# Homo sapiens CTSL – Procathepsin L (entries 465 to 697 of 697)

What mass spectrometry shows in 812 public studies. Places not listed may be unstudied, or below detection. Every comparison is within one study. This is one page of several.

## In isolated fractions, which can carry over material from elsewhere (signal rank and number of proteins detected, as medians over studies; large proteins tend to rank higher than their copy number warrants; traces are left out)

* substantia nigra, neuromelanin granules  rank 440 of 1800 (1 study)
* MCF-7 cells, extracellular vesicles  rank 470 of 2000 (1 study)
* adipocytes, culture medium  rank 430 of 1600 (1 study)
* HUVEC, culture medium  rank 620 of 3100 (1 study)
* K562 cells, lysosomal insoluble fraction  rank 680 of 3600 (1 study)
* stem cells from human exfoliated deciduous teeth, culture medium  rank 530 of 2100 (1 study)
* iPSC-derived cardiomyocytes, culture medium  rank 450 of 1500 (1 study)
* A549 cells, early endosomes (Homo sapiens with Influenza A virus)  rank 1000 of 7400 (1 study)
* dental pulp stem cells, culture medium  rank 580 of 2300 (1 study)
* lung cancer cell lines, culture medium  rank 780 of 4100 (1 study)
* MDA-MB-231 cells, culture medium  rank 670 of 3000 (1 study)
* HEK293T cells, mitochondria  rank 660 of 2800 (1 study)
* pancreatic cancer cell lines, culture medium  rank 680 of 2900 (2 studies, 360 to 1000)
* cancer-associated fibroblasts, culture medium  rank 870 of 4100 (1 study)
* Man-13 embryonic stem cells, culture medium  rank 670 of 2300 (1 study)
* HEK293 cells, mitochondria  rank 780 of 2900 (3 studies, 580 to 1100)
* engineered vascular tissue, ECM-enriched extract (guanidine)  rank 1300 of 7800 (1 study)
* fibroblasts, organelles  rank 1300 of 6700 (1 study)
* fibroblasts, organelles (Homo sapiens with Murine respirovirus)  rank 1400 of 6700 (1 study)
* colorectal cancer cell lines, culture medium  rank 1200 of 4100 (1 study)
* NGP cells, plasma membrane  rank 1400 of 5500 (1 study)
* NBL-S cells, plasma membrane  rank 1400 of 4800 (1 study)
* IMR-90 cells, soluble fraction  rank 2000 of 7100 (1 study)

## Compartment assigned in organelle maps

* lysosome  U2OS cells, Flp-In 293 cells, MRC-5 cells, fibroblasts, liver, HEK293 cells, SGBS adipocytes, SGBS preadipocytes, iNeurons, A549 cells

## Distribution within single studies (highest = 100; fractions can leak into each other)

* central nervous system cancer cell lines 100, thyroid cancer cells 90, pleura cancer cell lines 80, skin cancer cell lines 80, down to haematopoietic and lymphoid cancer cell lines 28
* BT-549 cells 100, HCC1954 cells 36, HCC1937 cells 35, MCF7 cells 33, down to LCC2 cells 24
* BT-549 cells 100, HCC1937 cells 95, MDA-MB-231 cells 65, HCC1599 cells 52, down to MDA-MB-453 cells 32
* foreskin fibroblasts 100, embryoid bodies 22, induced pluripotent stem cells 19
* foreskin fibroblasts 100, embryonic stem cells 38, embryoid bodies 37
* embryoid bodies 100, foreskin fibroblasts 88, embryonic stem cells 31
* SET-2 cells 100, Mono-Mac-6 cells 65, THP-1 cells 59, OCI-AML2 cells 54, down to HL-60 cells 14
* G-361 cells 100, A375 cells 28, SK-MEL-3 cells 21, RPMI-7951 cells 20, down to SH-4 cells 10
* COG-LL-355h cells 100, REH cells 85, 697 cells 30, MN-60 cells 18, down to TALL-104 cells 10
* SU.86.86 cells 100, KYSE-270 cells 59, TT cells 2
* foreskin fibroblasts 100, 2102Ep cells 33
* CAL-33 cells 100, SK-N-AS cells 76, HEK293T cells 61, Jurkat cells 8
* HuH-6 cells 100, PLC/PRF/5 cells 97, HuH-1 cells 77, SNU-387 cells 49, down to Hep3B cells 3
* NCI-H2030 cells 100, BLM cells 58, LPS141 cells 52, K562 cells 51, down to A431 cells 19
* Huh-6 cells 100, PLC/PRF/5 cells 97, HuH-1 cells 77, SNU-387 cells 49, down to Hep3B cells 3
* NCI-H1437 cells culture medium 100, NCI-H1975 cells culture medium 7, NCI-H23 cells culture medium 2
* pancreatic stellate cells 100, PANC-1 and stellate cell co-culture 24, PANC-1 cells 23
* K562 cells 100, MOLM-16 cells 55, NOMO-1 cells 34
* BT-549 cells 100, MCF10A cells 11, MDA-MB-231 cells 7
* fractions of HEK293T cells: SEC61b-positive ER membrane vesicles 100, microsomes 61, whole 37
* fractions of MDA-MB-231 cells: large extracellular vesicles 100, motile vesicles 48, blebbisomes 46, small extracellular vesicles 18

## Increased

* 6 Gy irradiation (48 h) vs untreated, in PBRM1 knockout cells, in human 1BR3-hTERT immortalized fibroblasts: 2.2× (n=2)
* auranofin vs untreated control, in human A375 melanoma cells: 1.5× (n=3)
* A922500 (DGAT1 inhibitor, 72 h) vs untreated, in human A375 melanoma cells: 2.4× (n=3)
* gemcitabine (20 nM, 24 h) vs untreated, in human A375 melanoma cells: 1.7× (n=3)
* riboflavin-deficient vs 1 µM riboflavin medium, 96 h, in human A375 melanoma cells: 1.5× (n=5)
* CR-1-31-B (10 nM, 36 h) vs DMSO, in human A375 melanoma cells: 1.6× (n=4)
* BRAF-inhibitor-resistant A375R vs parental A375, both DMSO-treated, in BRAF-inhibitor-resistant human A375R melanoma cells selected with PLX4032 vs human A375 melanoma cells: 1.7× (n=4)
* IFNα (500 U/ml, 16 h) vs no IFNα, in V5-EGFP expressing cells, in human A549 cells expressing doxycycline-induced V5-tagged proteins: 1.7× (n=3)
* influenza A virus infection (18 h) vs mock, in human A549 cells: 2.3× (n=3)
* wild-type IFN-beta 10x vs mock, in human A549 lung epithelial cells carrying an ISG15-promoter Renilla reporter (AIR cells): 1.5× (n=3)
* IFN-beta deltaS13 10x vs mock, in human A549 lung epithelial cells carrying an ISG15-promoter Renilla reporter (AIR cells): 2× (n=3)
* osteogenic induction for 14 days vs growth medium (day 0), mock control cells, in human ASC/TERT1 adipose-derived mesenchymal stem cells carrying an empty vector: 2.1× (n=3)
* CHIR99021 plus IFN-gamma vs untreated, in concentrated conditioned medium of human bone marrow-derived multipotent stromal cells cultured in serum-free medium: 2× (n=4)
* triple-negative breast tumor vs matched adjacent non-tumor tissue, in surgically resected breast tissue from patients with triple-negative breast cancer: 1.6× (n=9)
* BT-549 triple-negative breast cancer cells vs non-tumorigenic MCF-10A cells, in human BT-549 breast cancer cells vs human MCF-10A breast epithelial cells: 9× (n=9)
* hESC-macrophage engraftment vs no macrophages, day 3, in engineered cardiac microtissues from human embryonic stem cell-derived cardiomyocytes and fibroblasts: 2.8× (n=7)
* hESC-macrophage engraftment vs no macrophages, day 14, in engineered cardiac microtissues from human embryonic stem cell-derived cardiomyocytes and fibroblasts: 2.3× (n=9)
* tazemetostat vs DMSO, wild-type HIV-1 infection, in human CD4+ T cells infected in vitro with wild-type HIV-1: 3.5× (n=6)
* 1 µM Compound X (18 h) vs DMSO vehicle, in primary human intrahepatic cholangiocytes grown in culture: 1.6× (n=3)
* 3 µM Compound X (18 h) vs DMSO vehicle, in primary human intrahepatic cholangiocytes grown in culture: 1.8× (n=3)
* differentiated cells vs stem cells, in differentiated epithelial cells of human colon organoids grown in vitro vs stem cells of human colon organoids grown in vitro: 2.4× (n=3)
* wild-type anastellin (30 µM, 24 h) vs untreated, in conditioned basal media from primary human coronary artery smooth muscle cells: 1.5× (n=3)
* 17-AAG vs DMSO, in wild-type cells, in human cultured cell line: 2.3× (n=3)
* covalent PIN1 inhibitor CL41 vs DMSO, in cultured human cells: 1.7× (n=2)
* covalent PIN1 inhibitor CL71 vs DMSO, in cultured human cells: 1.4× (n=2)
* Torin plus ATR inhibitor vs Torin alone, in cultured human cells (FamC set): 1.7× (n=4)
* Torin plus ATR inhibitor vs Torin alone, in cultured human cells (FamB set): 1.7× (n=4)
* TXNIP knockout vs non-targeting control, in serum-free conditioned medium (secretome) of human DLD1 colorectal cancer cells: 1.9× (n=3)
* embryoid body differentiation vs undifferentiated stem cells, in embryoid bodies differentiated from human HS980 embryonic stem cells vs human HS980 embryonic stem cells: 3.2× (n=3)
* DAP5 shRNA knockdown vs non-targeting shRNA, in human H9 embryonic stem cells grown on Matrigel after passage on mouse feeder fibroblasts: 1.9× (n=4)
* YRDC knockdown vs control knockdown, both in high threonine medium, in human GSC456 glioblastoma stem cells: 1.5× (n=4)
* gefitinib-resistant HCC827/GR vs parental HCC827, in human HCC827 lung adenocarcinoma cells: 1.6× (n=3)
* auranofin vs untreated control, in human HCT116 colorectal carcinoma cells: 5× (n=3)
* HBO1 overexpression vs empty vector, in human HEK293T cells: quantified only in HBO1 overexpression (n=3)
* chronic heat stress 39 °C for 1 day vs 37 °C, wild type, in human HEK293T cells: 1.6× (n=3)
* chronic heat stress 39 °C for 4 days vs 37 °C, wild type, in human HEK293T cells: 2.6× (n=3)
* 14 days on 2D polystyrene vs day 0, in CD34-positive hematopoietic stem cells from mobilized peripheral blood of healthy donors, expanded in vitro: 2.1× (n=4)
* 14 days on 3D PDMS scaffolds vs day 0, in CD34-positive hematopoietic stem cells from mobilized peripheral blood of healthy donors, expanded in vitro: 2.7× (n=4)
* HCMV infection (72 h) vs mock, in wild-type cells, in human HFF-1 foreskin fibroblasts: 1.6× (n=4)
* MG132 (from 2 h after infection) vs no MG132, in vaccinia virus infection at 12 h, in human HFFF-TERT fibroblasts: 2.1× (n=3)
* PSTK knockout vs wild type, in human HT-1080 cells: 1.9× (n=5)
* PSTK knockout vs wild type, both treated with BSO, in human HT-1080 cells: 1.9× (n=5)
* 10 µM DUBTAC A1 (48 h) vs DMSO, in human Huh7 cells: 1.9× (n=3)
* 10 mM FAC with copper vs untreated, in human Huh7 hepatoma cells: 1.5× (n=4)
* day 7 vs day 0 of differentiation, in human imBMEP-A immortalized bone marrow erythroid progenitor cells: 2.9× (n=8)
* serum starvation (0.01% FBS, 1 day) vs complete medium, in proliferative early-passage human IMR90 lung fibroblasts: 1.6× (n=3)
* hydrogen peroxide (2 h, lysed 24 h later) vs untreated, in proliferative early-passage human IMR90 lung fibroblasts: 1.9× (n=3)
* induced hepatocytes vs iPSCs, both control, in induced hepatocytes differentiated from human iPSCs in culture vs human induced pluripotent stem cells: 3.1× (n=5)
* differentiation time point 10 vs time point 1, in human iPSC-derived NGN2-induced glutamatergic neurons: 8.4× (n=2)
* day 1 vs day 0 of neuronal differentiation, in H9 human embryonic stem cells differentiating into induced neurons by NGN2 induction: 1.6× (n=2)
* day 2 vs day 0 of neuronal differentiation, in H9 human embryonic stem cells differentiating into induced neurons by NGN2 induction: 1.5× (n=2)
* day 4 vs day 0 of neuronal differentiation, in H9 human embryonic stem cells differentiating into induced neurons by NGN2 induction: 2.8× (n=2)
* day 6 vs day 0 of neuronal differentiation, in H9 human embryonic stem cells differentiating into induced neurons by NGN2 induction: 2.5× (n=2); this study has 3 more such comparisons
* day 60 vs day 5 of maturation, cTnC D65A mutant, in human iPSC-derived cardiomyocytes: 2.1× (n=3)
* day 17 of differentiation vs day 0, in human induced pluripotent stem cells differentiated into keratinocytes in culture: 2.4× (n=5)
* day 3 vs day 0 of doxycycline-induced NGN3 differentiation, in human NGN3-inducible iPSC-derived neurons (NGN3m line) differentiated in culture: 2.1× (n=3)
* day 5 vs day 0 of doxycycline-induced NGN3 differentiation, in human NGN3-inducible iPSC-derived neurons (NGN3m line) differentiated in culture: 2.5× (n=3)
* day 7 of differentiation vs day 0 iPSCs, in human Ff-I01 iPSCs differentiated into hepatocyte-like cells in 2D culture: 3.2× (n=3)
* day 9 of differentiation vs day 0 iPSCs, in human Ff-I01 iPSCs differentiated into hepatocyte-like cells in 2D culture: 4.7× (n=3)
* day 11 of differentiation vs day 0 iPSCs, in human Ff-I01 iPSCs differentiated into hepatocyte-like cells in 2D culture: 4.3× (n=3)
* day 13 of differentiation vs day 0 iPSCs, in human Ff-I01 iPSCs differentiated into hepatocyte-like cells in 2D culture: 4× (n=3); this study has 2 more such comparisons
* apical-out suspension culture vs Matrigel culture, both in differentiation medium for 6 days, in human jejunal enteroids derived from adult stem cells: 7.8× (n=4)
* erdafitinib-resistant vs parental, in human JMSU1 bladder cancer cells: 1.8× (n=3)
* PMA vs untreated, in SNORD127-inactivated cells, in human K562 cells with SNORD127 gene inactivated: 3.9× (n=3)
* PMA vs untreated, in SNORD98-inactivated cells, in human K562 cells with SNORD98 gene inactivated: 2.8× (n=4)
* PMA vs untreated, in SNORD91A-inactivated cells, in human K562 cells with SNORD91A gene inactivated: 3.5× (n=4)
* CDS2 knockout vs control sgRNA, in human K562 leukemia cells: 2.7× (n=4)
* MYLIP knockdown vs non-targeting control, in lysosomes isolated by Lyso-IP from human K562 CRISPRi cells (total lysosomal extract): 1.7× (n=3)
* severe alcohol-related hepatitis vs healthy liver, in RIPA-soluble protein fraction of human liver tissue: 2.9× (n=11)
* severe alcohol-related hepatitis vs alcohol-related cirrhosis, in RIPA-soluble protein fraction of human liver tissue: 2.1× (n=12)
* CL1-5 cell line vs CL1-0 cell line, in membrane proteins from human lung adenocarcinoma cell lines: quantified only in CL1-5 (n=3)
* co-culture with neural progenitor cells vs spheroids alone, in human MCF-7 breast cancer cells FACS-sorted from 3D spheroids: 1.4× (n=4)
* tamoxifen-resistant (TAMR) vs parental, both serum-starved and unstimulated, in human MCF7 breast cancer cells: 1.5× (n=3)
* long-term estrogen-deprived (LTED) cells in their own estrogen-free medium vs parental cells in normal medium, in human MCF7 breast cancer cells: 2.3× (n=3)
* tamoxifen-resistant (TAMR) cells with 4-hydroxytamoxifen vs parental cells in normal medium, in human MCF7 breast cancer cells: 2.3× (n=3)
* palbociclib (7 days) vs DMSO, in serum-containing medium, in human MDA-MB-231 breast cancer cells: 1.3× (n=2)
* palbociclib (7 days) vs DMSO, serum-free medium for the last 24 h, in human MDA-MB-231 breast cancer cells: 1.5× (n=3)
* doxycycline-induced CTTN knockdown vs uninduced, in Mel-167 circulating melanoma tumor cell line with doxycycline-inducible CTTN shRNA: 1.6× (n=3)
* JPH203 plus MK-2206 vs JPH203 alone, in human MIA PaCa-2 pancreatic cancer cells: 1.5× (n=3)
* MMP15 siRNA vs control siRNA, in conditioned medium of human MIA PaCa-2 cells: 1.7× (n=3)
* doxycycline-induced CDS2 knockout vs DMSO vehicle, in human OMM2.5 uveal melanoma cells expressing Cas9 with a doxycycline-inducible CDS2 sgRNA: 1.5× (n=3)
* JWJ-01-306 (3 days) vs DMSO, in human pancreatic ductal adenocarcinoma cells: 1.5× (n=3)
* JWJ-01-306 (5 days) vs DMSO, in human pancreatic ductal adenocarcinoma cells: 2.1× (n=3)
* sotorasib plus JWJ-01-306 vs sotorasib alone (5 days), in human pancreatic ductal adenocarcinoma cells: 1.7× (n=3)
* β-boswellic acid (50 µM, 48 h) vs untreated, in human PC-3 prostate cancer cells: 1.9× (n=3)
* day 8 vs day 0 of neuronal induction, 2D culture, in human ReNcell neural stem cells differentiated into neurons: 2.2× (n=2)
* day 18 vs day 0 of neuronal induction, 2D culture, in human ReNcell neural stem cells differentiated into neurons: 2.4× (n=2)
* day 3 vs day 0 of neuronal induction, 3D culture, in human ReNcell neural stem cells differentiated into neurons: 1.7× (n=2)
* 10 µM TBBPA vs DMSO (8 days), in in vitro differentiated human SGBS adipocytes: 2.5× (n=4)
* 10 µM TCBPA vs DMSO (8 days), in in vitro differentiated human SGBS adipocytes: 1.5× (n=4)
* retinoic acid in 10% FBS for 6 days vs undifferentiated, in human SH-SY5Y neuroblastoma cells: 2.3× (n=3)
* retinoic acid then retinoic acid plus TPA in 10% FBS for 6 days vs undifferentiated, in human SH-SY5Y neuroblastoma cells: 2.4× (n=3)
* retinoic acid in 3% FBS for 6 days vs undifferentiated, in human SH-SY5Y neuroblastoma cells: 1.8× (n=3)
* retinoic acid then retinoic acid plus TPA in 3% FBS for 6 days vs undifferentiated, in human SH-SY5Y neuroblastoma cells: 2.1× (n=3)
* 10-fold excess cysteine vs complete medium (24 h), in human SKBR3 cells: 2.4× (n=3)
* 7 days after wounding vs 1 day after wounding, in full-thickness skin biopsies from leg wounds of healthy older adults: 1.5× (n=14)
* CDS2 knockout vs control sgRNA, in human SK-MEL-2 melanoma cells: 2.4× (n=4)
* Semliki Forest virus infection vs mock, in human THP-1 cells: 1.6× (n=4)
* M1 polarisation (IFN-γ and LPS) vs unpolarised M0, in serum-free conditioned medium from PMA-differentiated human THP-1 macrophages: 3.4× (n=3)
* M2 polarisation (IL-4 and IL-13) vs unpolarised M0, in serum-free conditioned medium from PMA-differentiated human THP-1 macrophages: 2.4× (n=3)
* PMA-differentiated M0 macrophages vs undifferentiated THP-1 monocytes, in PMA-differentiated human THP-1 macrophages vs human THP-1 cells: 4.9× (n=3)
* M1-like polarization (IFN-gamma + LPS) vs M0 macrophages, in PMA-differentiated human THP-1 macrophages: 1.6× (n=3)
* 2% DMSO vs N2B27 medium without DMSO, in human naive pluripotent stem cells differentiated in 2D culture toward trophectoderm: 1.5×
* Nutlin-3a (24 h) vs DMSO, in parental cells, in human U2OS osteosarcoma cells: 1.6× (n=10)
* TBXT-inhibiting DARPin D4 vs control DARPin E3_5, both with non-targeting sgRNA, in human UM-Chor1 chordoma cells expressing Cas9: 3.1× (n=3)
* TBXT-inhibiting DARPin D4 vs control DARPin E3_5, both with IGFBP3 knockout, in human UM-Chor1 chordoma cells expressing Cas9: 2.2× (n=3)

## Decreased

* PeS-9 (4 µM, 48 h) vs DMSO vehicle, in human 22Rv1 prostate cancer cells: 2.1× (n=3)
* CR-1-31-B (10 nM, 36 h) vs DMSO, in BRAF-inhibitor-resistant human A375R melanoma cells selected with PLX4032: 1.8× (n=4)
* NS1 G184R vs NS1 G184 virus (dsRNA-binding mutant, F103/M106 background), in human A549 cells: 1.5× (n=6)
* tubercidin vs DMSO, SARS-CoV infected, in human A549-ACE2 cells: 1.5× (n=4)
* SARS-CoV-2 infection (24 h) vs uninfected, in human A549-ACE2 cells: 1.3× (n=2)
* adrenocortical tumour vs normal adrenal tissue, in adrenal gland tissue from children: 1.6× (n=32)
* 3D culture vs 2D culture, in human C3A hepatocellular carcinoma cells: 1.9× (n=3)
* TNFa-mix vs untreated, in human Caco-2 cells: 1.6× (n=6)
* spinal muscular atrophy under nusinersen (T4) vs control, in cerebrospinal fluid of children and adolescents: 1.6× (n=13)
* doxycycline-induced EWSR1-FLI1 knockdown vs untreated, in human CHLA-10 Ewing sarcoma cells with doxycycline-inducible EWSR1-FLI1 shRNA: 1.6× (n=3)
* colorectal cancer tumor vs adjacent normal tissue, in colon tissue from colorectal cancer patients: 2× (n=45)
* hydrocortisone (2.75 µM, 48 h) vs vehicle, in human H1944 lung adenocarcinoma cells grown after hormone deprivation: 1.7× (n=3)
* TGFB1 (10 ng/mL, 48 h) vs untreated, in human HCCLM3 hepatocellular carcinoma cells: 1.8× (n=3)
* LYSET knockout vs wild type, in lysosomes purified from human HEK293T cells: 7.3× (n=3)
* HNF4A DNA-binding domain deletion vs wild type, at day 9, in hepatic progenitor cells (day 9 of differentiation) derived from human embryonic stem cells: quantified only in Day 9 WT (n=4)
* HNF4A DNA-binding domain deletion vs wild type, at day 16, in immature hepatocytes (day 16 of differentiation) derived from human embryonic stem cells: 3.1× (n=4)
* vaccinia virus 12 h vs 18 h mock, in human HFFF-TERT fibroblasts: 1.7× (n=3)
* vaccinia virus 18 h vs 18 h mock, in human HFFF-TERT fibroblasts: 2.1× (n=3)
* MVA infection (8 h) vs mock-infected, in human HFFF-TERT telomerase-immortalised foreskin fibroblasts: 1.7× (n=2)
* MVA infection (12 h) vs mock-infected, in human HFFF-TERT telomerase-immortalised foreskin fibroblasts: 2.1× (n=2)
* MVA infection (18 h) vs mock-infected, in human HFFF-TERT telomerase-immortalised foreskin fibroblasts: 2.6× (n=2)
* MVA infection with cytosine arabinoside (18 h) vs mock-infected, in human HFFF-TERT telomerase-immortalised foreskin fibroblasts: 2.4× (n=2)
* narciclasine (24 h) vs DMSO, in human HMC3 microglial cells: 2.1× (n=3)
* MERS-CoV infection (24 h) vs mock, in human Huh7 hepatoma cells: 2.3× (n=3)
* iPSC 201B7 vs parental dermal fibroblasts, in human induced pluripotent stem cells 201B7 vs human dermal fibroblasts HDF1388 in culture: 13× (n=3)
* passage 0 vs day 17 of differentiation, in human induced pluripotent stem cells differentiated into keratinocytes in culture: 2.1× (n=5)
* day 3 of neuronal differentiation vs undifferentiated iPSCs, in human KOLF2.1J iPSCs differentiated into neurons in culture: 2.2× (n=5)
* day 7 of neuronal differentiation vs undifferentiated iPSCs, in human KOLF2.1J iPSCs differentiated into neurons in culture: 2.6× (n=5)
* day 10 of neuronal differentiation vs undifferentiated iPSCs, in human KOLF2.1J iPSCs differentiated into neurons in culture: 2× (n=5)
* day 14 of neuronal differentiation vs undifferentiated iPSCs, in human KOLF2.1J iPSCs differentiated into neurons in culture: 2.2× (n=5); this study has 2 more such comparisons
* HSV-1 (MOI 0.1, 5 days) vs mock infection, in human iPSC-derived (KOLF2.1J) neurons differentiated for 21 days: quantified only in mock 5 d (n=3)
* HSV-1 (MOI 1, 5 days) vs mock infection, in human iPSC-derived (KOLF2.1J) neurons differentiated for 21 days: 2.9× (n=3)
* chronic BRAF-inhibitor resistant vs parental, both DMSO-treated, in human K029A melanoma cells: 1.3× (n=3)
* ATP6V1E1 knockdown vs non-targeting control, in lysosomes isolated by Lyso-IP from human K562 CRISPRi cells (total lysosomal extract): 4.7× (n=3)
* imatinib-resistant ImR vs parental K562, both drug-free, in human K562 chronic myeloid leukemia cells and their imatinib-resistant derivative ImR: 1.3× (n=4)
* hypoxia (1% O2, 48 h) vs normoxia at day 20, in iPSC-derived kidney organoids at day 20 of differentiation: 2.3× (n=4)
* day 34 vs day 22 of differentiation, in kidney organoids differentiated from human induced pluripotent stem cells: 1.7× (n=3)
* lymphocyte-rich hepatocellular carcinoma vs adjacent normal tissue, in formalin-fixed paraffin-embedded liver tissue from patients with hepatocellular carcinoma: 1.5× (n=13)
* compound T (48 h) vs DMSO, in human LNCaP cells: 1.8× (n=3)
* TGF-β1 vs untreated, in conditioned medium of human LX-2 hepatic stellate cell line: 1.7× (n=4)
* 3T3-L1A-derived extracellular vesicles (2 µg/ml, 48 h) vs untreated, in human MCF-7 breast cancer cells: 1.6× (n=9)
* palbociclib (7 days) vs DMSO, in serum-free culture medium of human MDA-MB-231 breast cancer cells: 1.3× (n=3)
* sotorasib (3 days) vs DMSO, in human pancreatic ductal adenocarcinoma cells: 1.6× (n=3)
* day 59 duct-like organoids vs day 13 pancreatic progenitors, in pancreatic cells differentiated in vitro from human embryonic stem cell line HUES8: 3× (n=3)
* SHP099 vs DMSO, in conditioned medium of human pancreatic stellate cells: 2.4× (n=3)
* crenolanib vs PDGFB, in conditioned medium of human pancreatic stellate cells: 1.9× (n=3)
* palbociclib alone (enlarged) vs palbociclib plus Torin1 for 6 days, in human RPE1 cells arrested in G1 with palbociclib: 1.7× (n=3)
* enlarged cells vs contact-inhibited cells, both in palbociclib for 6 days, in human RPE1 cells arrested in G1 with palbociclib: 1.6× (n=3)
* Sjögren's syndrome dry eye vs healthy subjects, in tear fluid collected on Schirmer strips from human adults: 2.7× (n=6)
* TNF plus cycloheximide (4 h) vs before treatment, in culture supernatant of human THP-1 cells: 1.5× (n=4)
* TNF plus cycloheximide (24 h) vs before treatment, in culture supernatant of human THP-1 cells: 2.8× (n=4)
* MVA infection (4 h) vs mock-infected (4 h), in PMA-differentiated human THP-1 macrophages: 1.4× (n=2)
* MVA infection (12 h) vs mock-infected (12 h), in PMA-differentiated human THP-1 macrophages: 2× (n=2)
* MVA infection with cytosine arabinoside (12 h) vs mock-infected (12 h), in PMA-differentiated human THP-1 macrophages: 1.9× (n=2)
* CPSF6 knockdown vs non-silencing control, both at 32 °C, in human U-2 OS osteosarcoma cells: 1.7× (n=4)
* 32 °C vs 37 °C in CPSF6 knockdown cells, in human U-2 OS osteosarcoma cells: 1.7× (n=4)
* RAD23B siRNA vs non-targeting control siRNA, in etoposide-induced senescent cells, in human WI-38 fibroblasts made senescent by etoposide treatment: 1.3× (n=4)

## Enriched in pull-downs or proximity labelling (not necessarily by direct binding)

* HA-calnexin pull-down vs HA tag alone, mock-infected, in anti-HA pull-downs from human A549 cells constitutively expressing HA-tagged proteins: 4.1× (n=4)
* 3xFLAG-AMBRA1 pull-down vs 3xFLAG alone, in anti-FLAG pull-downs from human CHLA-06 atypical teratoid rhabdoid tumor cells: 3.1× (n=5)
* TMEM192-3xHA vs TMEM192-2xFLAG IP, in parental cells, in lysosome immunoprecipitations from human 293T cells expressing tagged TMEM192: quantified only in PAR HA LysoIP (n=4)
* TMEM192-3xHA vs TMEM192-2xFLAG IP, in TECPR2 mutant cells, in lysosome immunoprecipitations from human 293T cells expressing tagged TMEM192: quantified only in MUT HA LysoIP (n=4)
* 3D spheres enriched for cancer stem cells vs adherent 2D culture, in primary high-grade serous ovarian cancer cells derived from patient ascites and cultured ex vivo: 3.4× (n=10)
* probe PP-2 vs parent compound without probe, in biotin-neutravidin enrichments of photo-crosslinked, clicked proteins from human SJSA-1 osteosarcoma cells: quantified only in probe (n=4)

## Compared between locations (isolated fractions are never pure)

* embryonal carcinoma cells vs foreskin fibroblasts, in Homo sapiens: 2.8× lower (n=3)
* primary adipocytes vs stromal vascular fraction, in Homo sapiens: 2.8× lower (n=7)
* CAF secretome vs colorectal cancer cell secretome, in Homo sapiens culture medium: 1.3× higher (n=9)
* nucleus vs cytosol, resting cells, in Homo sapiens CD4+ T cells: 2.3× lower (n=3)
* membrane/organelle fraction vs cytosol, resting cells, in Homo sapiens CD4+ T cells: 1.5× lower (n=3)
* extracellular vesicles vs input CSF, in Homo sapiens cerebrospinal fluid: 7.5× lower (n=2, technical repeats)
* cultured fibroblasts vs cultured keratinocytes, in Homo sapiens: 2.8× higher (n=5)
* embryonic stem cells vs foreskin fibroblasts, in Homo sapiens: quantified only in Fibroblasts (n=3)
* fibroblasts vs iPSCs, in Homo sapiens: 5× higher (n=3)
* foreskin fibroblasts vs H9 embryonic stem cells, in Homo sapiens: 2.6× higher (n=3)
* foreskin fibroblasts vs HS980 embryonic stem cells, in Homo sapiens: 2.7× higher (n=3)
* nuclear fraction vs cytoplasmic fraction, in Homo sapiens HEK293F cells: quantified only in cytoplasm input (n=4)
* microsomes vs cell lysate, in human HEK293T cells expressing cleavable epitope-tagged SEC61b: 1.5× higher (n=3)
* HepG2 cells vs PH5CH hepatocytes, in Homo sapiens: 2.6× higher (n=3)
* HUVECs vs iPSCs, in Homo sapiens: 1.9× higher (n=3)
* CD44-negative GLAST-negative oligodendrocyte-like cells vs CD44-positive GLAST-positive astrocyte-like cells, in sorted cells of the IDH1-mutant astrocytoma-derived line LGG275 after growth factor withdrawal: 1.8× lower (n=3)
* MCF-7 vs HEK293 cells, in Homo sapiens: 4.3× higher (n=3)
* MoVes vs small EVs, in extracellular vesicles from human MDA-MB-231 breast cancer cells: 2.7× higher (n=3)
* fibroblast-like synoviocytes vs mesenchymal stromal cells, in Homo sapiens: 5× higher (n=5)